Zea mays Vignain (ZEAMMB73_Zm00001d031971)

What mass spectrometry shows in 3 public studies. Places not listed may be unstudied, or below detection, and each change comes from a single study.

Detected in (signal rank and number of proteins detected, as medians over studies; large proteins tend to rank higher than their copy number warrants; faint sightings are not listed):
- root  no. 560 of 960 (1 study)
- callus  no. 900 of 1400 (1 study)

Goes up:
- callus induced in culture from immature zygotic embryos of maize Tuxpeño VS-535 vs immature zygotic embryos of maize Tuxpeño VS-535 | callus induced from immature embryo (one month) vs immature embryo | quantified only in Callus from immature (n=3)
- callus induced in culture from mature zygotic embryos of maize Tuxpeño VS-535 vs mature zygotic embryos of maize Tuxpeño VS-535 | callus induced from mature embryo (one month) vs mature embryo | quantified only in Callus from mature (n=3)

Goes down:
- roots of maize seedlings (var. Dekalb 7815) grown in CaCl2 solution | Herbaspirillum seropedicae HRC54 inoculation vs uninoculated | 2.1-fold (n=3)